Protein content of isolated adult mouse ventricular cardiomyocytes (1 to 275 of 6054)

Cardiomyocytes were isolated from the heart ventricles of adult mice and their proteins were measured by isobaric-tag proteomics. The mice were either wild-type or carried a cardiac and skeletal muscle-specific knockout of Tbc1d4 (also called AS160), a Rab GTPase-activating protein that Akt inhibits to release the glucose transporter Glut4 to the cell surface. Both genotypes are pooled here to describe the general make-up of the cells.

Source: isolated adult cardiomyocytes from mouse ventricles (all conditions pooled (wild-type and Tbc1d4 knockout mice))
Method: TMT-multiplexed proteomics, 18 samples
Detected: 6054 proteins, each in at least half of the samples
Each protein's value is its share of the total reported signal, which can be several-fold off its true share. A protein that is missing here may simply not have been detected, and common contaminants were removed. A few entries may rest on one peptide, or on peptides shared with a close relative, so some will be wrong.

1. Ttn Titin [A2ASS6]: 8.2%
2. Myh6 Myosin-6 [Q02566]: 2.3%
3. Aco2 Aconitate hydratase, mitochondrial [Q99KI0]: 1.9%
4. Atp5f1b ATP synthase F(1) complex catalytic subunit beta, mitochondrial [P56480]: 1.2%
5. Myl3 Myosin light chain 3 [P09542]: 1.1%
6. Gapdh Glyceraldehyde-3-phosphate dehydrogenase [P16858]: 1%
7. Mybpc3 Myosin-binding protein C, cardiac-type [O70468]: 1%
8. Atp5f1a ATP synthase F(1) complex subunit alpha, mitochondrial [Q03265]: 1%
9. Tpm1 Tropomyosin alpha-1 chain [P58771]: 1%
10. Mb Myoglobin [P04247]: 0.95%
11. Idh2 Isocitrate dehydrogenase [NADP], mitochondrial [P54071]: 0.94%
12. Fabp3 Fatty acid-binding protein, heart [P11404]: 0.93%
13. Hadha Trifunctional enzyme subunit alpha, mitochondrial [Q8BMS1]: 0.83%
14. Actn2 Alpha-actinin-2 [Q9JI91]: 0.7%
15. Sucla2 Succinate--CoA ligase [ADP-forming] subunit beta, mitochondrial [Q9Z2I9]: 0.68%
16. Tnnc1 Troponin C, slow skeletal and cardiac muscles [P19123]: 0.62%
17. Mdh2 Malate dehydrogenase, mitochondrial [P08249]: 0.61%
18. Slc25a4 ADP/ATP translocase 1 [P48962]: 0.6%
19. Etfa Electron transfer flavoprotein subunit alpha, mitochondrial [Q99LC5]: 0.59%
20. Cox6c Cytochrome c oxidase subunit 6C [Q9CPQ1]: 0.59%
21. Myl2 Myosin regulatory light chain 2, ventricular/cardiac muscle isoform [P51667]: 0.57%
22. Cyc1 Cytochrome c1, heme protein, mitochondrial [Q9D0M3]: 0.54%
23. Ckm Creatine kinase M-type [P07310]: 0.52%
24. Nnt NAD(P) transhydrogenase, mitochondrial [Q61941]: 0.51%
25. Hspd1 60 kDa heat shock protein, mitochondrial [P63038]: 0.51%
26. Tnni3 Troponin I, cardiac muscle [P48787]: 0.51%
27. Got2 Aspartate aminotransferase, mitochondrial [P05202]: 0.5%
28. Acaa2 3-ketoacyl-CoA thiolase, mitochondrial [Q8BWT1]: 0.49%
29. Tnnt2 Troponin T, cardiac muscle [P50752]: 0.48%
30. Myom1 Myomesin-1 [Q62234]: 0.48%
31. Atp2a2 Sarcoplasmic/endoplasmic reticulum calcium ATPase 2 [O55143]: 0.47%
32. Mdh1 Malate dehydrogenase, cytoplasmic [P14152]: 0.45%
33. Hspa9 Stress-70 protein, mitochondrial [P38647]: 0.44%
34. Ldha L-lactate dehydrogenase A chain [P06151]: 0.43%
35. Immt MICOS complex subunit Mic60 [Q8CAQ8]: 0.42%
36. Des Desmin [P31001]: 0.41%
37. Hadhb Trifunctional enzyme subunit beta, mitochondrial [Q99JY0]: 0.41%
38. Ckmt2 Creatine kinase S-type, mitochondrial [Q6P8J7]: 0.41%
39. Ogdh 2-oxoglutarate dehydrogenase complex component E1 [Q60597]: 0.4%
40. Vdac2 Non-selective voltage-gated ion channel VDAC2 [Q60930]: 0.4%
41. Sdhb Succinate dehydrogenase [ubiquinone] iron-sulfur subunit, mitochondrial [Q9CQA3]: 0.4%
42. Ryr2 Ryanodine receptor 2 [E9Q401]: 0.4%
43. Dlst Dihydrolipoyllysine-residue succinyltransferase component of 2-oxoglutarate dehydrogenase complex, mitochondrial [Q9D2G2]: 0.4%
44. Acadvl Very long-chain specific acyl-CoA dehydrogenase, mitochondrial [P50544]: 0.38%
45. Acsl1 Long-chain-fatty-acid--CoA ligase 1 [P41216]: 0.38%
46. Etfb Electron transfer flavoprotein subunit beta [Q9DCW4]: 0.38%
47. Dsp Desmoplakin [E9Q557]: 0.38%
48. Decr1 2,4-dienoyl-CoA reductase [(3E)-enoyl-CoA-producing], mitochondrial [Q9CQ62]: 0.37%
49. Vdac1 Non-selective voltage-gated ion channel VDAC1 [Q60932]: 0.36%
50. Pdhb Pyruvate dehydrogenase E1 component subunit beta, mitochondrial [Q9D051]: 0.35%
51. Plec Plectin [Q9QXS1]: 0.35%
52. Sod2 Superoxide dismutase [Mn], mitochondrial [P09671]: 0.34%
53. Sptan1 Spectrin alpha chain, non-erythrocytic 1 [P16546]: 0.34%
54. Srl Sarcalumenin [Q7TQ48]: 0.34%
55. Obscn Obscurin [A2AAJ9]: 0.32%
56. Acat1 Acetyl-CoA acetyltransferase, mitochondrial [Q8QZT1]: 0.31%
57. Ndufs1 NADH-ubiquinone oxidoreductase 75 kDa subunit, mitochondrial [Q91VD9]: 0.31%
58. Cycs Cytochrome c, somatic [P62897]: 0.31%
59. Sptbn1 Spectrin beta chain, non-erythrocytic 1 [Q62261]: 0.3%
60. Tufm Elongation factor Tu, mitochondrial [Q8BFR5]: 0.3%
61. Hadh Hydroxyacyl-coenzyme A dehydrogenase, mitochondrial [Q61425]: 0.29%
62. Atp5pd ATP synthase peripheral stalk subunit d, mitochondrial [Q9DCX2]: 0.29%
63. Pkm Pyruvate kinase PKM [P52480]: 0.28%
64. Atp5pb ATP synthase peripheral stalk subunit b, mitochondrial [Q9CQQ7]: 0.28%
65. Acadm Medium-chain specific acyl-CoA dehydrogenase, mitochondrial [P45952]: 0.27%
66. Atp5pf ATP synthase peripheral stalk subunit F6, mitochondrial [P97450]: 0.27%
67. Atp5f1c ATP synthase F(1) complex subunit gamma, mitochondrial [Q91VR2]: 0.25%
68. Ndufa6 NADH dehydrogenase [ubiquinone] 1 alpha subcomplex subunit 6 [Q9CQZ5]: 0.25%
69. Etfdh Electron transfer flavoprotein-ubiquinone oxidoreductase, mitochondrial [Q921G7]: 0.25%
70. Idh3a Isocitrate dehydrogenase [NAD] subunit alpha, mitochondrial [Q9D6R2]: 0.25%
71. Tpi1 Triosephosphate isomerase [P17751]: 0.24%
72. Sdha Succinate dehydrogenase [ubiquinone] flavoprotein subunit, mitochondrial [Q8K2B3]: 0.23%
73. Flnc Filamin-C [Q8VHX6]: 0.23%
74. Dmd Dystrophin [P11531]: 0.23%
75. Slc25a5 ADP/ATP translocase 2 [P51881]: 0.22%
76. Lamc1 Laminin subunit gamma-1 [P02468]: 0.22%
77. Lama2 Laminin subunit alpha-2 [Q60675]: 0.22%
78. Crip2 Cysteine-rich protein 2 [Q9DCT8]: 0.22%
79. Cox5a Cytochrome c oxidase subunit 5A, mitochondrial [P12787]: 0.22%
80. Vcl Vinculin [Q64727]: 0.22%
81. Fh Fumarate hydratase, mitochondrial [P97807]: 0.21%
82. Echs1 Enoyl-CoA hydratase, mitochondrial [Q8BH95]: 0.21%
83. Pdha1 Pyruvate dehydrogenase E1 component subunit alpha, somatic form, mitochondrial [P35486]: 0.21%
84. Acadl Long-chain specific acyl-CoA dehydrogenase, mitochondrial [P51174]: 0.21%
85. Eno3 Beta-enolase [P21550]: 0.2%
86. Uqcrc2 Cytochrome b-c1 complex subunit 2, mitochondrial [Q9DB77]: 0.2%
87. Dlat Dihydrolipoyllysine-residue acetyltransferase component of pyruvate dehydrogenase complex, mitochondrial [Q8BMF4]: 0.2%
88. Cs Citrate synthase, mitochondrial [Q9CZU6]: 0.2%
89. Dld Dihydrolipoyl dehydrogenase, mitochondrial [O08749]: 0.2%
90. Pygm Glycogen phosphorylase, muscle form [Q9WUB3]: 0.19%
91. Uqcrc1 Cytochrome b-c1 complex subunit 1, mitochondrial [Q9CZ13]: 0.19%
92. Acot13 Acyl-coenzyme A thioesterase 13 [Q9CQR4]: 0.19%
93. Ndufs4 NADH dehydrogenase [ubiquinone] iron-sulfur protein 4, mitochondrial [Q9CXZ1]: 0.19%
94. Hspa8 Heat shock cognate 71 kDa protein [P63017]: 0.19%
95. Ndufv2 NADH dehydrogenase [ubiquinone] flavoprotein 2, mitochondrial [Q9D6J6]: 0.19%
96. Ldb3 LIM domain-binding protein 3 [Q9JKS4]: 0.19%
97. Lrpprc Leucine-rich PPR motif-containing protein, mitochondrial [Q6PB66]: 0.18%
98. Oxct1 Succinyl-CoA:3-ketoacid coenzyme A transferase 1, mitochondrial [Q9D0K2]: 0.18%
99. Cox5b Cytochrome c oxidase subunit 5B, mitochondrial [P19536]: 0.18%
100. Ldhb L-lactate dehydrogenase B chain [P16125]: 0.17%
101. Atp5po ATP synthase peripheral stalk subunit OSCP, mitochondrial [Q9DB20]: 0.17%
102. Ndufa4 Cytochrome c oxidase subunit NDUFA4 [Q62425]: 0.17%
103. Dync1h1 Cytoplasmic dynein 1 heavy chain 1 [Q9JHU4]: 0.17%
104. Vdac3 Non-selective voltage-gated ion channel VDAC3 [Q60931]: 0.17%
105. Aldoa Fructose-bisphosphate aldolase A [P05064]: 0.16%
106. Atp1a1 Sodium/potassium-transporting ATPase subunit alpha-1 [Q8VDN2]: 0.16%
107. Got1 Aspartate aminotransferase, cytoplasmic [P05201]: 0.16%
108. Ndufv1 NADH dehydrogenase [ubiquinone] flavoprotein 1, mitochondrial [Q91YT0]: 0.16%
109. Lama1 Laminin subunit alpha-1 [P19137]: 0.16%
110. Slc25a11 Mitochondrial 2-oxoglutarate/malate carrier protein [Q9CR62]: 0.16%
111. Lamb1 Laminin subunit beta-1 [P02469]: 0.16%
112. Prdx1 Peroxiredoxin-1 [P35700]: 0.16%
113. Lonp1 Lon protease homolog, mitochondrial [Q8CGK3]: 0.16%
114. Cpt1b Carnitine O-palmitoyltransferase 1, muscle isoform [Q924X2]: 0.15%
115. Casq2 Calsequestrin-2 [O09161]: 0.15%
116. Aldh6a1 Methylmalonate-semialdehyde/malonate-semialdehyde dehydrogenase [acylating], mitochondrial [Q9EQ20]: 0.15%
117. Nebl Nebulette [Q0II04]: 0.15%
118. Vwa8 von Willebrand factor A domain-containing protein 8 [Q8CC88]: 0.15%
119. Pgk1 Phosphoglycerate kinase 1 [P09411]: 0.15%
120. Naca Nascent polypeptide-associated complex subunit alpha, muscle-specific form [P70670]: 0.15%
121. Pygb Glycogen phosphorylase, brain form [Q8CI94]: 0.15%
122. Gpi Glucose-6-phosphate isomerase [P06745]: 0.15%
123. Acads Short-chain specific acyl-CoA dehydrogenase, mitochondrial [Q07417]: 0.15%
124. Ndufa7 NADH dehydrogenase [ubiquinone] 1 alpha subcomplex subunit 7 [Q9Z1P6]: 0.15%
125. Ndufs2 NADH dehydrogenase [ubiquinone] iron-sulfur protein 2, mitochondrial [Q91WD5]: 0.15%
126. Ndufa10 NADH dehydrogenase [ubiquinone] 1 alpha subcomplex subunit 10, mitochondrial [Q99LC3]: 0.15%
127. Hsp90ab1 Heat shock protein HSP 90-beta [P11499]: 0.15%
128. Vcp Transitional endoplasmic reticulum ATPase [Q01853]: 0.14%
129. Pfkm ATP-dependent 6-phosphofructokinase, muscle type [P47857]: 0.14%
130. Ndufb5 NADH dehydrogenase [ubiquinone] 1 beta subcomplex subunit 5, mitochondrial [Q9CQH3]: 0.14%
131. Crat Carnitine O-acetyltransferase [P47934]: 0.14%
132. Uqcrfs1 Cytochrome b-c1 complex subunit Rieske, mitochondrial [Q9CR68]: 0.14%
133. Opa1 Dynamin-like GTPase OPA1, mitochondrial [P58281]: 0.14%
134. Uqcrb Cytochrome b-c1 complex subunit 7 [Q9D855]: 0.14%
135. H4c1 Histone H4 [P62806]: 0.13%
136. Uqcrq Cytochrome b-c1 complex subunit 8 [Q9CQ69]: 0.13%
137. Hspa5 Endoplasmic reticulum chaperone BiP [P20029]: 0.13%
138. Ndufa8 NADH dehydrogenase [ubiquinone] 1 alpha subcomplex subunit 8 [Q9DCJ5]: 0.13%
139. Idh3g Isocitrate dehydrogenase [NAD] subunit gamma 1, mitochondrial [P70404]: 0.13%
140. Anxa6 Annexin A6 [P14824]: 0.13%
141. Slc25a13 Electrogenic aspartate/glutamate antiporter SLC25A13, mitochondrial [Q9QXX4]: 0.13%
142. Eef2 Elongation factor 2 [P58252]: 0.13%
143. Phb2 Prohibitin-2 [O35129]: 0.13%
144. Prdx5 Peroxiredoxin-5, mitochondrial [P99029]: 0.13%
145. Ak1 Adenylate kinase isoenzyme 1 [Q9R0Y5]: 0.13%
146. Slc25a3 Solute carrier family 25 member 3 [Q8VEM8]: 0.13%
147. Eef1a2 Elongation factor 1-alpha 2 [P62631]: 0.13%
148. Eno1 Alpha-enolase [P17182]: 0.12%
149. Gatd3 Glutamine amidotransferase-like class 1 domain-containing protein 3, mitochondrial [Q9D172]: 0.12%
150. Cpt2 Carnitine O-palmitoyltransferase 2, mitochondrial [P52825]: 0.12%
151. Csrp3 Cysteine and glycine-rich protein 3 [P50462]: 0.12%
152. Slc25a12 Electrogenic aspartate/glutamate antiporter SLC25A12, mitochondrial [Q8BH59]: 0.12%
153. Hk2 Hexokinase-2 [O08528]: 0.11%
154. Myoz2 Myozenin-2 [Q9JJW5]: 0.11%
155. Aifm1 Apoptosis-inducing factor 1, mitochondrial [Q9Z0X1]: 0.11%
156. Lmna Prelamin-A/C [P48678]: 0.11%
157. Ywhae 14-3-3 protein epsilon [P62259]: 0.1%
158. Ephx2 Bifunctional epoxide hydrolase 2 [P34914]: 0.1%
159. Prdx2 Peroxiredoxin-2 [Q61171]: 0.1%
160. Tln2 Talin-2 [Q71LX4]: 0.1%
161. Aldh2 Aldehyde dehydrogenase, mitochondrial [P47738]: 0.1%
162. Ak3 GTP:AMP phosphotransferase AK3, mitochondrial [Q9WTP7]: 0.1%
163. Prdx3 Thioredoxin-dependent peroxide reductase, mitochondrial [P20108]: 0.099%
164. Pcca Propionyl-CoA carboxylase alpha chain, mitochondrial [Q91ZA3]: 0.098%
165. Ivd Isovaleryl-CoA dehydrogenase, mitochondrial [Q9JHI5]: 0.098%
166. Sorbs2 Sorbin and SH3 domain-containing protein 2 [Q3UTJ2]: 0.097%
167. Timm44 Mitochondrial import inner membrane translocase subunit TIM44 [O35857]: 0.095%
168. Pdlim5 PDZ and LIM domain protein 5 [Q8CI51]: 0.093%
169. Calr Calreticulin [P14211]: 0.093%
170. Hsdl2 Hydroxysteroid dehydrogenase-like protein 2 [Q2TPA8]: 0.092%
171. Letm1 Mitochondrial proton/calcium exchanger protein [Q9Z2I0]: 0.091%
172. Ctnna1 Catenin alpha-1 [P26231]: 0.091%
173. Pgm1 Phosphoglucomutase-1 [Q9D0F9]: 0.09%
174. Rps2 Small ribosomal subunit protein uS5 [P25444]: 0.09%
175. Mccc1 Methylcrotonoyl-CoA carboxylase subunit alpha, mitochondrial [Q99MR8]: 0.089%
176. Cox4i1 Cytochrome c oxidase subunit 4 isoform 1, mitochondrial [P19783]: 0.089%
177. Slmap Sarcolemmal membrane-associated protein [Q3URD3]: 0.088%
178. Ndufa5 NADH dehydrogenase [ubiquinone] 1 alpha subcomplex subunit 5 [Q9CPP6]: 0.088%
179. Ndufa9 NADH dehydrogenase [ubiquinone] 1 alpha subcomplex subunit 9, mitochondrial [Q9DC69]: 0.087%
180. Cltc Clathrin heavy chain 1 [Q68FD5]: 0.087%
181. Gstk1 Glutathione S-transferase kappa 1 [Q9DCM2]: 0.086%
182. Atp5me ATP synthase F(0) complex subunit e, mitochondrial [Q06185]: 0.086%
183. Hk1 Hexokinase-1 [P17710]: 0.084%
184. Nrap Nebulin-related-anchoring protein [Q80XB4]: 0.084%
185. Nme2 Nucleoside diphosphate kinase B [Q01768]: 0.084%
186. Myh7 Myosin-7 [Q91Z83]: 0.084%
187. Prdx6 Peroxiredoxin-6 [O08709]: 0.084%
188. Ndufb10 NADH dehydrogenase [ubiquinone] 1 beta subcomplex subunit 10 [Q9DCS9]: 0.083%
189. Ech1 Delta(3,5)-Delta(2,4)-dienoyl-CoA isomerase, mitochondrial [O35459]: 0.082%
190. Acss1 Acetyl-coenzyme A synthetase 2-like, mitochondrial [Q99NB1]: 0.082%
191. Hibch 3-hydroxyisobutyryl-CoA hydrolase, mitochondrial [Q8QZS1]: 0.081%
192. Stip1 Stress-induced-phosphoprotein 1 [Q60864]: 0.081%
193. Pebp1 Phosphatidylethanolamine-binding protein 1 [P70296]: 0.08%
194. Ndufs7 NADH dehydrogenase [ubiquinone] iron-sulfur protein 7, mitochondrial [Q9DC70]: 0.08%
195. Tln1 Talin-1 [P26039]: 0.079%
196. Ndufs8 NADH dehydrogenase [ubiquinone] iron-sulfur protein 8, mitochondrial [Q8K3J1]: 0.079%
197. Ppif Peptidyl-prolyl cis-trans isomerase F, mitochondrial [Q99KR7]: 0.079%
198. Uba1 Ubiquitin-like modifier-activating enzyme 1 [Q02053]: 0.079%
199. Gfm1 Elongation factor G, mitochondrial [Q8K0D5]: 0.078%
200. Ktn1 Kinectin [Q61595]: 0.078%
201. Suclg2 Succinate--CoA ligase [GDP-forming] subunit beta, mitochondrial [Q9Z2I8]: 0.077%
202. Nid1 Nidogen-1 [P10493]: 0.077%
203. Cfl2 Cofilin-2 [P45591]: 0.076%
204. Dhrs4 Dehydrogenase/reductase SDR family member 4 [Q99LB2]: 0.075%
205. Ugp2 UTP--glucose-1-phosphate uridylyltransferase [Q91ZJ5]: 0.075%
206. Grpel1 GrpE protein homolog 1, mitochondrial [Q99LP6]: 0.074%
207. Pakap PALM2-AKAP2 fusion protein [O54931]: 0.074%
208. Ndufs3 NADH dehydrogenase [ubiquinone] iron-sulfur protein 3, mitochondrial [Q9DCT2]: 0.074%
209. Mmut Methylmalonyl-CoA mutase, mitochondrial [P16332]: 0.074%
210. Cmya5 Cardiomyopathy-associated protein 5 [Q70KF4]: 0.073%
211. Eprs1 Bifunctional glutamate/proline--tRNA ligase [Q8CGC7]: 0.073%
212. Plin4 Perilipin-4 [O88492]: 0.073%
213. Ndufa3 NADH dehydrogenase [ubiquinone] 1 alpha subcomplex subunit 3 [Q9CQ91]: 0.073%
214. Hspa4 Heat shock 70 kDa protein 4 [Q61316]: 0.073%
215. Ablim1 Actin-binding LIM protein 1 [Q8K4G5]: 0.073%
216. Idh1 Isocitrate dehydrogenase [NADP] cytoplasmic [O88844]: 0.072%
217. Aimp1 Aminoacyl tRNA synthase complex-interacting multifunctional protein 1 [P31230]: 0.072%
218. Hsp90b1 Endoplasmin [P08113]: 0.072%
219. Dbt Lipoamide acyltransferase component of branched-chain alpha-keto acid dehydrogenase complex, mitochondrial [P53395]: 0.071%
220. Nipsnap2 Protein NipSnap homolog 2 [O55126]: 0.071%
221. Ndrg2 Protein NDRG2 [Q9QYG0]: 0.071%
222. Eci2 Enoyl-CoA delta isomerase 2 [Q9WUR2]: 0.071%
223. Cox7a2 Cytochrome c oxidase subunit 7A2, mitochondrial [P48771]: 0.071%
224. Hibadh 3-hydroxyisobutyrate dehydrogenase, mitochondrial [Q99L13]: 0.07%
225. Pkp2 Plakophilin-2 [Q9CQ73]: 0.069%
226. Bdh1 D-beta-hydroxybutyrate dehydrogenase, mitochondrial [Q80XN0]: 0.069%
227. Msn Moesin [P26041]: 0.069%
228. Pccb Propionyl-CoA carboxylase beta chain, mitochondrial [Q99MN9]: 0.069%
229. Speg Striated muscle-specific serine/threonine-protein kinase [Q62407]: 0.069%
230. Suclg1 Succinate--CoA ligase [ADP/GDP-forming] subunit alpha, mitochondrial [Q9WUM5]: 0.069%
231. Coq8a Atypical kinase COQ8A, mitochondrial [Q60936]: 0.068%
232. Ppa2 Inorganic pyrophosphatase 2, mitochondrial [Q91VM9]: 0.068%
233. Ndufa12 NADH dehydrogenase [ubiquinone] 1 alpha subcomplex subunit 12 [Q7TMF3]: 0.067%
234. Ndufb9 NADH dehydrogenase [ubiquinone] 1 beta subcomplex subunit 9 [Q9CQJ8]: 0.067%
235. Iars2 Isoleucine--tRNA ligase, mitochondrial [Q8BIJ6]: 0.067%
236. Hspb1 Heat shock protein beta-1 [P14602]: 0.067%
237. Selenbp1 Methanethiol oxidase [P17563]: 0.066%
238. Macf1 Microtubule-actin cross-linking factor 1, isoforms 6/7 [Q69ZZ9]: 0.066%
239. Actn1 Alpha-actinin-1 [Q7TPR4]: 0.065%
240. Glud1 Glutamate dehydrogenase 1, mitochondrial [P26443]: 0.065%
241. Nexn Nexilin [Q7TPW1]: 0.064%
242. Eci1 Enoyl-CoA delta isomerase 1, mitochondrial [P42125]: 0.064%
243. Park7 Parkinson disease protein 7 homolog [Q99LX0]: 0.064%
244. Cryab Alpha-crystallin B chain [P23927]: 0.064%
245. Ehd4 EH domain-containing protein 4 [Q9EQP2]: 0.063%
246. Fabp4 Fatty acid-binding protein, adipocyte [P04117]: 0.063%
247. Jup Junction plakoglobin [Q02257]: 0.063%
248. Smyd1 Histone-lysine N-methyltransferase Smyd1 [P97443]: 0.063%
249. Bckdha 2-oxoisovalerate dehydrogenase subunit alpha, mitochondrial [P50136]: 0.063%
250. Phb1 Prohibitin 1 [P67778]: 0.062%
251. Myh9 Myosin-9 [Q8VDD5]: 0.062%
252. Clip1 CAP-Gly domain-containing linker protein 1 [Q922J3]: 0.062%
253. Akr1b1 Aldo-keto reductase family 1 member B1 [P45376]: 0.062%
254. Tubb4b Tubulin beta-4B chain [P68372]: 0.062%
255. Atp1b1 Sodium/potassium-transporting ATPase subunit beta-1 [P14094]: 0.062%
256. Pfn1 Profilin-1 [P62962]: 0.062%
257. Samm50 Sorting and assembly machinery component 50 homolog [Q8BGH2]: 0.061%
258. Rps3a Small ribosomal subunit protein eS1 [P97351]: 0.061%
259. Ndufs5 NADH dehydrogenase [ubiquinone] iron-sulfur protein 5 [Q99LY9]: 0.061%
260. Tmod1 Tropomodulin-1 [P49813]: 0.061%
261. Map4 Microtubule-associated protein 4 [P27546]: 0.06%
262. Cox6b1 Cytochrome c oxidase subunit 6B1 [P56391]: 0.06%
263. Oat Ornithine aminotransferase, mitochondrial [P29758]: 0.06%
264. Trap1 Heat shock protein 75 kDa, mitochondrial [Q9CQN1]: 0.058%
265. Sptb Spectrin beta chain, erythrocytic [P15508]: 0.058%
266. Dst Dystonin [Q91ZU6]: 0.058%
267. Canx Calnexin [P35564]: 0.058%
268. Tgm2 Protein-glutamine gamma-glutamyltransferase 2 [P21981]: 0.058%
269. Bcat2 Branched-chain-amino-acid aminotransferase, mitochondrial [O35855]: 0.058%
270. Psmd3 26S proteasome non-ATPase regulatory subunit 3 [P14685]: 0.058%
271. Rpl29 Large ribosomal subunit protein eL29 [P47915]: 0.057%
272. Cct5 T-complex protein 1 subunit epsilon [P80316]: 0.056%
273. Rpl8 Large ribosomal subunit protein uL2 [P62918]: 0.056%
274. Calm1 Calmodulin-1 [P0DP26]: 0.055%
275. Atp5mf ATP synthase F(0) complex subunit f, mitochondrial [P56135]: 0.055%

The most abundant proteins are sarcomeric components such as titin, cardiac myosin heavy chain Myh6, myosin-binding protein C, cardiac troponins and alpha-actinin-2, interleaved with mitochondrial enzymes of the citric acid cycle, oxidative phosphorylation and fatty acid beta-oxidation (aconitase ranks third). Heart fatty acid-binding protein and myoglobin are also prominent, which fits the oxidative, fat-burning metabolism of ventricular myocytes. Titin's lead partly reflects its very large size, which yields many measurable peptides.